Surface biotinylation pull-down versus unlabelled control in human NCH82 glioblastoma cells

NCH82 is a human grade IV glioma cell line. Its cell-surface proteins were tagged on intact cells with the membrane-impermeable reagent Sulfo-NHS-SS-biotin, extracted in the Triton X-114 detergent phase and captured on streptavidin beads. Cells processed identically without biotin serve as the background control for nonspecific binding.

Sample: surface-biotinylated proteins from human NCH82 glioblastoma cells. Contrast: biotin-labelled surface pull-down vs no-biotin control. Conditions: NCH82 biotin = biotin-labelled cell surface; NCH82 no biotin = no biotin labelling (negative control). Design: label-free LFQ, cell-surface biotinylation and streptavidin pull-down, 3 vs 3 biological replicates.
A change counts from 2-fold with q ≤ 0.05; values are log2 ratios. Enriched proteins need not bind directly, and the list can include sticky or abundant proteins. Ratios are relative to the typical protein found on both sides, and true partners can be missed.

Of 554 proteins compared, 81 were enriched.

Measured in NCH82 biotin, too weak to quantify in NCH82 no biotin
gene_name	protein	replicates_detected
ITGB1	Integrin beta-1	3/3
THY1	Thy-1 membrane glycoprotein	3/3
ITGA5	Integrin alpha-5	3/3
TMEM119	Transmembrane protein 119	3/3
ITGAV	Integrin alpha-V	3/3
MRC2	C-type mannose receptor 2	3/3
ITGB3	Integrin beta-3	3/3
ANXA5	Annexin A5	3/3
ALCAM	CD166 antigen	3/3
CDH13	Cadherin-13	3/3
EGFR	Epidermal growth factor receptor	3/3
CPLX1	Complexin-1	3/3
DCBLD2	Discoidin, CUB and LCCL domain-containing protein 2	3/3
ITGA3	Integrin alpha-3	3/3
YARS1	Tyrosine--tRNA ligase, cytoplasmic	3/3
ECE1	Endothelin-converting enzyme 1	3/3
F3	Tissue factor	3/3
ANXA6	Annexin A6	3/3
EPHB2	Ephrin type-B receptor 2	3/3
LMAN1	Protein ERGIC-53	3/3
CADM1	Cell adhesion molecule 1	3/3
PVR	Poliovirus receptor	3/3
EPHA2	Ephrin type-A receptor 2	3/3
LRRC15	Leucine-rich repeat-containing protein 15	3/3
TPBG	Trophoblast glycoprotein	3/3
M6PR	Cation-dependent mannose-6-phosphate receptor	3/3
IGSF8	Immunoglobulin superfamily member 8	3/3
RCN3	Reticulocalbin-3	3/3
VASN	Vasorin	3/3
ARHGDIA	Rho GDP-dissociation inhibitor 1	3/3
SIRPA	Tyrosine-protein phosphatase non-receptor type substrate 1	3/3
LDHA	L-lactate dehydrogenase A chain	3/3
NECTIN2	Nectin-2	3/3
PARK7	Parkinson disease protein 7	3/3
RTN4	Reticulon-4	3/3
CD59	CD59 glycoprotein	3/3
CD81	CD81 antigen	3/3
MPZL1	Myelin protein zero-like protein 1	3/3
SLC38A2	Sodium-coupled neutral amino acid symporter 2	3/3
NRP2	Neuropilin-2	3/3
PLXNA1	Plexin-A1	3/3
GART	Trifunctional purine biosynthetic protein adenosine-3	3/3
GNB2	Guanine nucleotide-binding protein G(I)/G(S)/G(T) subunit beta-2	3/3
PRNP	Major prion protein	3/3
SLC9A1	Sodium/hydrogen exchanger 1	3/3
DCBLD1	Discoidin, CUB and LCCL domain-containing protein 1	3/3
FAM234A	Protein FAM234A	3/3
ECI2	Enoyl-CoA delta isomerase 2	3/3
SLC30A1	Proton-coupled zinc antiporter SLC30A1	3/3
IGF2R	Cation-independent mannose-6-phosphate receptor	3/3
IPO5	Importin-5	3/3
CBR1	Carbonyl reductase [NADPH] 1	3/3
ADAM10	Disintegrin and metalloproteinase domain-containing protein 10	3/3
ITGA11	Integrin alpha-11	3/3
PDXDC1	Pyridoxal-dependent decarboxylase domain-containing protein 1	3/3
UGDH	UDP-glucose 6-dehydrogenase	3/3
CD109	CD109 antigen	3/3
SLC44A1	Choline transporter-like protein 1	3/3
TOR1AIP2	Torsin-1A-interacting protein 2	3/3
BTN2A1	Butyrophilin subfamily 2 member A1	3/3
WARS1	Tryptophan--tRNA ligase, cytoplasmic	3/3
PLIN3	Perilipin-3	3/3
VAMP3	Vesicle-associated membrane protein 3	3/3
STMN1	Stathmin	3/3
SLC7A5	Large neutral amino acids transporter small subunit 1	3/3
VAPB	Vesicle-associated membrane protein-associated protein B/C	3/3
PGRMC1	Membrane-associated progesterone receptor component 1	3/3
ANTXR1	Anthrax toxin receptor 1	3/3
CTSD	Cathepsin D	3/3
L1CAM	Neural cell adhesion molecule L1	3/3
BCAM	Basal cell adhesion molecule	3/3
PLXNB2	Plexin-B2	3/3
NPTN	Neuroplastin	3/3
PTPRK	Receptor-type tyrosine-protein phosphatase kappa	3/3
MAT2B	Methionine adenosyltransferase 2 subunit beta	3/3
HLA-H	Putative HLA class I histocompatibility antigen, alpha chain H	3/3
ANXA11	Annexin A11	3/3
JPT2	Jupiter microtubule associated homolog 2	3/3
EMC7	Endoplasmic reticulum membrane protein complex subunit 7	3/3
PTPRF	Receptor-type tyrosine-protein phosphatase F	3/3
PLS3	Plastin-3	3/3

Proteins detected only after labelling are dominated by adhesion receptors and growth-factor receptors: integrins beta-1, alpha-5, alpha-V and beta-3, ALCAM (CD166), THY1, cadherin-13 and EGFR. A few intracellular proteins, such as PARK7 and complexin-1, were also detected only in labelled samples, so not every enriched protein is a surface protein.